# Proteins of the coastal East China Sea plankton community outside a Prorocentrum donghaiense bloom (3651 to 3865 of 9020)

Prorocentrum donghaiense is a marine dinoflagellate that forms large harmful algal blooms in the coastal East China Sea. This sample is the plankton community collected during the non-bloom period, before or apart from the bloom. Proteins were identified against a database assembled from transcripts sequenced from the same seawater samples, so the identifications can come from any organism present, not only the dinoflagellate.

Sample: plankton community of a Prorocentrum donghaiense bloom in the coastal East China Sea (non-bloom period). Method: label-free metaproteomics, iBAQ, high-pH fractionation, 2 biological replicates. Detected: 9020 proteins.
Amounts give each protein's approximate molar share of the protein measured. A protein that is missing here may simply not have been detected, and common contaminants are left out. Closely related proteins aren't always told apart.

Rank,Id,Description,Matched species,Abundance (ppm)
3651,CL65191.Contig1_All,1-568 107 1810 MCO is implicated in celullar iron transport playing also role in the copper resistance,Ectocarpus siliculosus,19
3652,Unigene23893_All,1-290 106 975 predicted protein,Hordeum vulgare,19
3653,CL65093.Contig2_All,1-145 14 448 60S ribosomal protein L27Ae,Galdieria sulphuraria,19
3654,CL25008.Contig1_All,,,19
3655,CL15894.Contig1_All,1-429 87 1373 hypothetical protein Tb10.6k15.3460,Alexandrium fundyense,19
3656,CL68770.Contig5_All,1-215 90 734 UDP glucose dehydrogenase,Amphidinium carterae,19
3657,Unigene39727_All,1-347 259 1299 glyceraldehyde-3-phosphate dehydrogenase,Pyrocystis lunula,19
3658,Unigene17758_All,1-130 118 507 predicted protein,Thalassiosira pseudonana,19
3659,Unigene3326_All,1-233 145 843 conserved hypothetical protein,Phytophthora infestans,19
3660,CL1218.Contig18_All,1-1081 52 3294 atp-citrate synthase,Nannochloropsis gaditana,19
3661,CL7504.Contig2_All,1-173 100 618 hypothetical protein AURANDRAFT_30516,Aureococcus anophagefferens,19
3662,Unigene526331_All,,,19
3663,Unigene283509_All,1-74 213 434 p25-alpha-domain-containing protein,Coccomyxa subellipsoidea,19
3664,CL55306.Contig3_All,1-240 86 805 hypothetical protein SELMODRAFT_272088,Selaginella moellendorffii,19
3665,CL22287.Contig1_All,1-269 1028 1834 predicted protein,Micromonas pusilla,19
3666,Unigene45648_All,1-161 242 724 cyclophilin (ISS),Ostreococcus tauri,19
3667,Unigene85167_All,1-171 76 588 predicted protein,Thalassiosira pseudonana,19
3668,Unigene35954_All,1-362 16 1101 hypothetical protein THAOC_36301,Thalassiosira oceanica,19
3669,Unigene85389_All,,,19
3670,CL65007.Contig8_All,"1-162 83 568 Peptidyl-prolyl cis-trans isomerase, cyclophilin-type",Ostreococcus lucimarinus,19
3671,Unigene162521_All,"1-159 585 1061 hypothetical protein SELMODRAFT_17067, partial",Selaginella moellendorffii,19
3672,CL50108.Contig1_All,"1-261 55 837 hydroxyacyl dehydrogenase, putative",Ricinus communis,19
3673,CL2313.Contig6_All,1-288 23 886 hypothetical protein EMIHUDRAFT_117831,Emiliania huxleyi,19
3674,Unigene3672_All,1-307 354 1274 hypothetical protein THAOC_02250,Thalassiosira oceanica,19
3675,Unigene708954_All,1-66 56 253 unknown,Heterocapsa rotundata,19
3676,CL51542.Contig2_All,1-359 60 1136 anion-transporting ATPase,Thalassiosira pseudonana,19
3677,Unigene129278_All,1-284 34 885 predicted protein,Hordeum vulgare,19
3678,CL48082.Contig2_All,1-379 207 1343 hypothetical protein H310_07057,Aphanomyces invadans,19
3679,Unigene66178_All,1-214 62 703 GTP-binding protein,Emiliania huxleyi,19
3680,CL21388.Contig4_All,1-379 163 1299 cell surface protein p43,Lingulodinium polyedrum,19
3681,Unigene58749_All,1-156 53 520 eucarytic translation initiation factor 5A,Thalassiosira pseudonana,19
3682,Unigene26176_All,1-439 35 1351 phosphoglycerate kinase,Isochrysis galbana,19
3683,Unigene2860_All,,Karlodinium veneficum,19
3684,Unigene83385_All,1-299 81 977 hypothetical protein EMIHUDRAFT_221753,Emiliania huxleyi,19
3685,Unigene57642_All,,,19
3686,Unigene85820_All,1-231 64 756 hypothetical protein POPTR_0012s01110g,Populus trichocarpa,19
3687,CL32952.Contig3_All,1-215 98 742 predicted protein,Thalassiosira pseudonana,19
3688,CL162.Contig5_All,1-86 1 258 ribosomal protein S4 component of cytosolic 80S ribosome and 40S small subunit,Coccomyxa subellipsoidea,19
3689,Unigene148555_All,"1-76 54 281 hypothetical protein GUITHDRAFT_40411, partial",Guillardia theta,19
3690,CL14007.Contig3_All,1-305 10 924 predicted protein,Micromonas pusilla,19
3691,Unigene140042_All,"1-253 81 839 hypothetical protein AURANDRAFT_5527, partial",Aureococcus anophagefferens,19
3692,CL65939.Contig2_All,1-454 15 1376 Holliday junction ATP-dependent DNA helicase ruvB,Phytophthora infestans,19
3693,CL33277.Contig1_All,1-507 18 1538 hypothetical protein EMIHUDRAFT_454826,Emiliania huxleyi,18
3694,CL15174.Contig4_All,1-629 76 1962 predicted protein,Physcomitrella patens,18
3695,Unigene696144_All,1-69 42 248 hypothetical protein GUITHDRAFT_103637,Guillardia theta,18
3696,CL4545.Contig7_All,1-344 58 1089 glyceraldehyde-3-phosphate dehydrogenase,Thalassiosira pseudonana,18
3697,CL7344.Contig1_All,1-324 294 1265 hypothetical protein AURANDRAFT_65588,Aureococcus anophagefferens,18
3698,CL15293.Contig8_All,"1-435 37 1341 CMGC/MAPK protein kinase, variant 3",Aphanomyces astaci,18
3699,CL727.Contig20_All,"1-478 34 1467 V-type proton ATPase subunit B, isoform",Aphanomyces invadans,18
3700,Unigene177565_All,1-168 135 638 hypothetical protein CHLNCDRAFT_29941,Chlorella variabilis,18
3701,CL23927.Contig2_All,,,18
3702,CL459.Contig10_All,1-356 64 1131 phosphatidylinositol-4-phosphate 5,Nannochloropsis gaditana,18
3703,CL24728.Contig1_All,1-145 67 501 Glucosamine 6-phosphate N-acetyltransferase 1,Auxenochlorella protothecoides,18
3704,Unigene366491_All,60S ribosomal protein L5,Helianthus annuus,18
3705,CL4961.Contig4_All,1-412 34 1269 chloroplast ATP synthase gamma subunit,Heterocapsa triquetra,18
3706,CL1902.Contig3_All,,,18
3707,CL13322.Contig1_All,60S ribosomal protein L13a,Nannochloropsis gaditana,18
3708,Unigene27015_All,1-213 71 709 PREDICTED: V-type proton ATPase subunit E2-like isoform X1,Glycine max,18
3709,CL47990.Contig3_All,1-387 52 1212 cytosolic class II aldolase,Phaeodactylum tricornutum,18
3710,Unigene707205_All,1-87 1 261 predicted protein,Hordeum vulgare,18
3711,CL3221.Contig2_All,1-192 31 606 conserved unknown protein,Ectocarpus siliculosus,18
3712,CL9021.Contig4_All,1-612 2 1837 PREDICTED: heat shock cognate protein 80-like,Vitis vinifera,18
3713,Unigene421672_All,1-108 1 324 hypothetical protein AURANDRAFT_36266,Aureococcus anophagefferens,18
3714,CL46936.Contig2_All,1-1220 126 3785 coatomer protein complex,Micromonas sp. RCC299,18
3715,CL10999.Contig1_All,"1-910 93 2822 TIC110 protein, partial",Prorocentrum minimum,18
3716,Unigene501357_All,1-275 3 827 predicted protein,Phaeodactylum tricornutum,18
3717,CL29690.Contig2_All,1-211 68 700 hypothetical protein AALP_AA1G269500,Arabis alpina,18
3718,CL6749.Contig1_All,1-735 133 2337 Isopropylmalate dehydratase,Guillardia theta,18
3719,FCPA,1-202 30 635 fucoxanthin chlorophyll a/c-binding protein precursor,Phaeodactylum tricornutum,18
3720,CL38668.Contig4_All,1-211 123 755 eukaryotic initiation factor 4E,Pfiesteria piscicida,18
3721,CL45469.Contig4_All,,,18
3722,CL23621.Contig2_All,1-208 110 733 hypothetical protein CHLNCDRAFT_33302,Chlorella variabilis,18
3723,Unigene72240_All,1-521 1 1563 predicted protein,Micromonas sp. RCC299,18
3724,Unigene41376_All,1-153 94 552 iron-sulphur assembly protein isc,Phaeodactylum tricornutum,18
3725,CL35536.Contig6_All,1-74 2 223 hypothetical protein THAOC_34681,Thalassiosira oceanica,18
3726,CL2129.Contig12_All,1-661 3 1985 chloroplast transketolase,Heterocapsa triquetra,18
3727,CL28441.Contig3_All,1-112 67 402 PREDICTED: mitochondrial import inner membrane translocase subunit TIM14-1-like,Solanum tuberosum,18
3728,CL20183.Contig6_All,1-340 161 1180 CMGC/MAPK protein kinase,Saprolegnia diclina,18
3729,Unigene494280_All,1-98 9 302 histone H4,Galdieria sulphuraria,18
3730,Unigene30618_All,,,18
3731,CL29233.Contig2_All,,,18
3732,Unigene6042_All,1-277 37 867 hypothetical protein COCSUDRAFT_64659,Coccomyxa subellipsoidea,18
3733,Unigene180313_All,1-113 145 483 hypothetical protein COCSUDRAFT_36279,Coccomyxa subellipsoidea,18
3734,CL52008.Contig3_All,1-211 360 992 hypothetical protein AURANDRAFT_66097,Aureococcus anophagefferens,18
3735,Unigene120425_All,1-563 36 1724 predicted protein,Physcomitrella patens,18
3736,Unigene94900_All,,,18
3737,CL68644.Contig2_All,,Symbiodinium sp. C3,18
3738,CL31963.Contig2_All,1-472 171 1586 CAMK/CDPK protein kinase,Saprolegnia diclina,18
3739,Unigene49530_All,"1-134 152 553 hypothetical protein AURANDRAFT_29036, partial",Aureococcus anophagefferens,18
3740,Unigene122526_All,1-139 146 562 unnamed protein product,Chondrus crispus,18
3741,CL615.Contig1_All,1-260 66 845 Ribosomal protein S8e/ribosomal biogenesis NSA2,Ostreococcus tauri,18
3742,Unigene143025_All,1-204 232 843 hypothetical protein AURANDRAFT_65563,Aureococcus anophagefferens,18
3743,Unigene177144_All,1-374 418 1539 hypothetical protein AURANDRAFT_34382,Aureococcus anophagefferens,18
3744,Unigene36013_All,1-309 27 953 conserved hypothetical protein,Phytophthora infestans,18
3745,Unigene105053_All,1-111 9 341 putative histone H2B,Emiliania huxleyi,18
3746,CL31376.Contig1_All,1-128 144 527 photosystem I subunit II (chloroplast),Rhizosolenia imbricata,18
3747,Unigene304435_All,1-46 2 139 predicted protein,Phaeodactylum tricornutum,18
3748,Unigene282711_All,1-100 51 350 hypothetical protein SELMODRAFT_172404,Selaginella moellendorffii,18
3749,CL17205.Contig2_All,1-271 18 830 hypothetical protein PPTG_16793,Phytophthora parasitica,18
3750,Unigene347167_All,,,18
3751,Unigene82684_All,1-114 228 569 hypothetical protein GUITHDRAFT_91230,Guillardia theta,18
3752,Unigene96334_All,"1-187 93 653 ATP synthase O subunit, mitochondrial precursor",Ectocarpus siliculosus,18
3753,CL481.Contig1_All,1-402 323 1528 hypothetical protein EMIHUDRAFT_441011,Emiliania huxleyi,18
3754,CL49698.Contig2_All,,,18
3755,CL4050.Contig3_All,1-202 1201 1806 predicted protein,Phaeodactylum tricornutum,18
3756,Unigene175596_All,1-342 50 1075 glyceraldehyde-3-phosphate dehydrogenase,Pfiesteria piscicida,18
3757,Unigene37012_All,1-164 96 587 hypothetical protein THAOC_06278,Thalassiosira oceanica,18
3758,CL56519.Contig4_All,1-246 62 799 hypothetical protein THAOC_35575,Thalassiosira oceanica,18
3759,CL2715.Contig2_All,1-2177 4 6534 PREDICTED: U5 small nuclear ribonucleoprotein 200 kDa helicase-like isoform X1,Glycine max,18
3760,Unigene136458_All,,,18
3761,CL24784.Contig2_All,1-249 90 836 putative urease accessory protein UreG,Aureococcus anophagefferens,18
3762,Unigene16726_All,1-198 2 595 phosphoglycerate kinase,Heterocapsa triquetra,18
3763,Unigene37253_All,1-122 55 420 profilin,Micromonas pusilla,18
3764,CL28663.Contig1_All,1-90 67 336 unknown,Zea mays,18
3765,Unigene156666_All,1-415 134 1378 heme peroxidase,Phytophthora sojae,18
3766,CL13143.Contig5_All,1-175 1 525 predicted protein,Thalassiosira pseudonana,18
3767,Unigene175830_All,1-172 1 516 triose-phosphate isomerase,Emiliania huxleyi,18
3768,Unigene52499_All,"1-206 102 719 ATP synthase F1, delta subunit",Phytophthora parasitica,18
3769,CL23745.Contig2_All,1-207 50 670 conserved hypothetical protein,Noctiluca scintillans,18
3770,Unigene513514_All,,,18
3771,CL8999.Contig1_All,1-267 45 845 hypothetical protein THAOC_02860,Thalassiosira oceanica,18
3772,CL50240.Contig3_All,1-892 217 2892 PREDICTED: beta-adaptin-like protein B-like,Solanum tuberosum,18
3773,CL11956.Contig1_All,1-265 34 828 light harvesting protein,Emiliania huxleyi,18
3774,CL13691.Contig2_All,1-193 19 597 pre-rRNA-processing protein ESF2,Phytophthora infestans,18
3775,CL24243.Contig1_All,1-426 124 1401 hypothetical protein THAPSDRAFT_10234,Thalassiosira pseudonana,18
3776,CL49462.Contig1_All,1-319 47 1003 malonyl-CoA:Acyl carrier protein transacylase,Nannochloropsis gaditana,18
3777,CL11631.Contig1_All,"1-230 138 827 hypothetical protein AURANDRAFT_14095, partial",Aureococcus anophagefferens,18
3778,Unigene179202_All,"1-241 24 746 putative plastid light harvesting protein isoform 44, partial",Aureococcus anophagefferens,18
3779,Unigene89856_All,1-273 396 1214 protein phosphatase 2C-like protein,Chlamydomonas reinhardtii,18
3780,CL10395.Contig2_All,1-256 7 774 PREDICTED: casein kinase I isoform delta-like isoform X1,Brassica rapa,18
3781,Unigene107933_All,1-198 70 663 hypothetical protein EMIHUDRAFT_414178,Emiliania huxleyi,18
3782,CL56963.Contig1_All,1-600 64 1863 vacuolar H+ATPase catalytic subunit putative,Albugo laibachii,18
3783,Unigene236_All,1-480 57 1496 S-adenosyl-L-homocysteine hydrolase,Emiliania huxleyi,18
3784,Unigene101316_All,"Aspartate aminotransferase, cytoplasmic",,18
3785,CL214.Contig33_All,"Ribulose bisphosphate carboxylase, chloroplastic",Heterocapsa triquetra,18
3786,CL65167.Contig5_All,1-411 71 1303 hypothetical protein GUITHDRAFT_119564,Guillardia theta,18
3787,Unigene39627_All,,,18
3788,Unigene39935_All,"1-292 568 1443 hypothetical protein AURANDRAFT_27171, partial",Aureococcus anophagefferens,18
3789,Unigene13327_All,1-225 40 714 hypothetical protein Naga_100016g30,Nannochloropsis gaditana,18
3790,Unigene83344_All,1-375 56 1180 predicted protein,Hordeum vulgare,18
3791,CL28015.Contig1_All,1-517 35 1585 CAMK/CDPK protein kinase,Saprolegnia diclina,18
3792,CL37792.Contig2_All,1-979 24 2960 hypothetical protein VOLCADRAFT_81738,Volvox carteri,18
3793,CL65007.Contig4_All,1-170 51 560 cyclophilin,Gerbera hybrid,18
3794,CL8863.Contig6_All,1-100 123 422 unknown,Pfiesteria piscicida,18
3795,Unigene6861_All,1-233 45 743 hypothetical protein EMIHUDRAFT_97083,Emiliania huxleyi,18
3796,CL6098.Contig2_All,"1-555 28 1692 PREDICTED: chaperonin CPN60-2, mitochondrial-like isoform 1",Glycine max,18
3797,Unigene283296_All,Peridinin-chlorophyll a-binding protein 3,Amphidinium carterae,17
3798,CL38126.Contig1_All,1-528 125 1708 hypothetical protein PHAVU_007G238500g,Phaseolus vulgaris,17
3799,CL27487.Contig1_All,,,17
3800,Unigene163849_All,1-202 24 629 PREDICTED: myosin-9-like isoform X4,Pyrus x,17
3801,Unigene484075_All,1-241 77 799 hypothetical protein SDRG_07279,Saprolegnia diclina,17
3802,CL5937.Contig8_All,,,17
3803,CL64192.Contig2_All,"1-292 3 878 light-harvesting protein, partial",Symbiodinium sp. C3,17
3804,Unigene116690_All,1-667 134 2134 predicted protein,Phaeodactylum tricornutum,17
3805,Unigene168136_All,"1-167 32 532 PREDICTED: glycine-rich RNA-binding protein 3, mitochondrial-like",Solanum tuberosum,17
3806,CL68814.Contig31_All,1-418 2 1255 mitochondrial ATP synthase F1 beta subunit-like protein 1,Karlodinium veneficum,17
3807,Unigene453388_All,1-607 48 1868 predicted protein putative,Albugo laibachii,17
3808,CL31675.Contig1_All,1-428 76 1359 NADH-ubiquinone oxidoreductase 51 kDa subunit,Bathycoccus prasinos,17
3809,Unigene246411_All,"1-122 3 368 glyceraldehyde-3-phosphate dehydrogenase, type I",Coccomyxa subellipsoidea,17
3810,Unigene467905_All,,,17
3811,Unigene466453_All,1-473 78 1496 hypothetical protein THAOC_22142,Thalassiosira oceanica,17
3812,CL68845.Contig3_All,1-126 3 380 hypothetical protein THAOC_29236,Thalassiosira oceanica,17
3813,Unigene481520_All,,,17
3814,CL20891.Contig2_All,1-589 12 1778 fad dependent oxidoreductase,Nannochloropsis gaditana,17
3815,CL29371.Contig1_All,1-214 15 656 hypothetical protein H257_05384,Aphanomyces astaci,17
3816,Unigene104209_All,"1-203 359 967 hypothetical protein EMIHUDRAFT_56915, partial",Emiliania huxleyi,17
3817,CL11118.Contig4_All,1-86 7 264 small nuclear ribonucleoprotein Sm D1,Karlodinium veneficum,17
3818,CL597.Contig2_All,,,17
3819,Unigene3351_All,1-176 80 607 hypothetical protein SPRG_10499,Saprolegnia parasitica,17
3820,CL8372.Contig17_All,1-210 145 774 hypothetical protein SELMODRAFT_103994,Selaginella moellendorffii,17
3821,CL20589.Contig1_All,"1-165 64 558 large subunit ribosomal protein L23Ae, cytoplasmic",Guillardia theta,17
3822,CL17904.Contig2_All,,,17
3823,Unigene939_All,1-154 2 463 chloroplast light harvesting complex protein,Heterocapsa triquetra,17
3824,Unigene160524_All,1-157 111 581 unknown,Noctiluca scintillans,17
3825,Unigene84126_All,1-160 303 782 hypothetical protein H257_00725,Aphanomyces astaci,17
3826,CL36404.Contig1_All,"1-268 36 839 hydroxyacyl dehydrogenase, putative",Ricinus communis,17
3827,CL40689.Contig1_All,1-341 227 1249 hypothetical protein AURANDRAFT_22037,Aureococcus anophagefferens,17
3828,Unigene97096_All,1-250 46 795 hypothetical protein AURANDRAFT_39285,Aureococcus anophagefferens,17
3829,CL43820.Contig4_All,1-264 197 988 predicted protein,Bathycoccus prasinos,17
3830,CL68412.Contig1_All,1-516 9 1556 light-harvesting polyprotein precursor,Amphidinium carterae,17
3831,Unigene188690_All,"1-199 40 636 RS8, ribosomal protein 8",Thalassiosira pseudonana,17
3832,Unigene3670_All,"1-231 272 964 glutaredoxin, CGFS type",Chlamydomonas reinhardtii,17
3833,Unigene49275_All,"1-236 93 800 Ribosomal protein L7, component of cytosolic 80S ribosome and 60S large subunit",Ostreococcus lucimarinus,17
3834,CL38396.Contig1_All,"1-570 14 1723 T-complex protein 1, eta subunit",Phytophthora parasitica,17
3835,Unigene120256_All,1-285 4 858 hypothetical protein VOLCADRAFT_106506,Volvox carteri,17
3836,CL5122.Contig1_All,1-500 131 1630 predicted protein,Physcomitrella patens,17
3837,CL34866.Contig1_All,1-347 537 1577 hypothetical protein SDRG_14224,Saprolegnia diclina,17
3838,CL67192.Contig2_All,1-287 36 896 hypothetical protein VOLCADRAFT_94686,Volvox carteri,17
3839,Unigene36446_All,1-117 4 354 PREDICTED: histone H2B-like,Oryza brachyantha,17
3840,Unigene188252_All,,,17
3841,Unigene288030_All,1-114 4 345 unnamed protein product,Albugo candida,17
3842,CL16958.Contig1_All,1-258 14 787 hypothetical protein AURANDRAFT_27892,Aureococcus anophagefferens,17
3843,CL57948.Contig2_All,1-246 300 1037 hypothetical protein AURANDRAFT_61341,Aureococcus anophagefferens,17
3844,CL17726.Contig1_All,1-460 135 1514 30S ribosomal protein S1,Ectocarpus siliculosus,17
3845,CL1912.Contig4_All,1-761 4 2286 hypothetical protein GUITHDRAFT_68771,Guillardia theta,17
3846,CL29577.Contig1_All,"1-418 161 1414 hypothetical protein, variant 2",Aphanomyces invadans,17
3847,Unigene122502_All,1-414 3 1244 chloroplast ATP synthase gamma subunit,Heterocapsa triquetra,17
3848,Unigene24213_All,1-105 233 547 hypothetical protein AURANDRAFT_24163,Aureococcus anophagefferens,17
3849,CL48734.Contig3_All,1-242 28 753 predicted protein,Thalassiosira pseudonana,17
3850,CL63778.Contig3_All,1-204 101 712 hypothetical protein EMIHUDRAFT_216187,Emiliania huxleyi,17
3851,CL8086.Contig1_All,1-611 102 1934 predicted protein,Micromonas sp. RCC299,17
3852,Unigene243129_All,1-132 8 403 PREDICTED: 60S ribosomal protein L7-2,Musa acuminata,17
3853,CL64794.Contig3_All,1-117 2 352 predicted protein,Thalassiosira pseudonana,17
3854,Unigene98760_All,1-571 139 1851 hypothetical protein L915_18596,Phytophthora parasitica,17
3855,Unigene12318_All,1-99 33 329 60S ribosomal protein L24,Karlodinium veneficum,17
3856,CL53383.Contig1_All,1-280 54 893 Target SNARE coiled-coil domain,Ostreococcus tauri,17
3857,Unigene102749_All,1-620 140 1999 hypothetical protein H310_08411,Aphanomyces invadans,17
3858,Unigene501050_All,,,17
3859,YPT3,1-204 85 696 PREDICTED: ras-related protein RABE1a-like,Nicotiana plumbaginifolia,17
3860,Unigene118190_All,1-120 84 443 ribosomal protein L35A,Karlodinium veneficum,17
3861,Unigene143111_All,1-227 260 940 hypothetical protein EMIHUDRAFT_244445,Emiliania huxleyi,17
3862,Unigene364089_All,1-235 72 776 hypothetical protein THAOC_29237,Thalassiosira oceanica,17
3863,Unigene415857_All,,,17
3864,CL25441.Contig2_All_1,,,17
3865,Unigene686326_All,"1-143 12 440 mitochondrial ATP synthase oligomycin sensitivity-conferring protein, partial",Karlodinium veneficum,17